# Mycolicibacterium smegmatis rpoC, DNA-directed RNA polymerase subunit beta' [A0QS66]

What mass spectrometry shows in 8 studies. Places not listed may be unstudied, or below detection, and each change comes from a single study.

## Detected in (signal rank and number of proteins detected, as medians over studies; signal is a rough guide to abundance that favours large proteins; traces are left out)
- cultured cells | rank 100 of 2800 (7 studies, 5 to 690)

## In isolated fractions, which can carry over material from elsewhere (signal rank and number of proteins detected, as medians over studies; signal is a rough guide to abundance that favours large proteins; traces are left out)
- cultured cells, soluble fraction | rank 12 of 1600 (1 study)
- cultured cells, ribosomes | rank 78 of 3100 (1 study)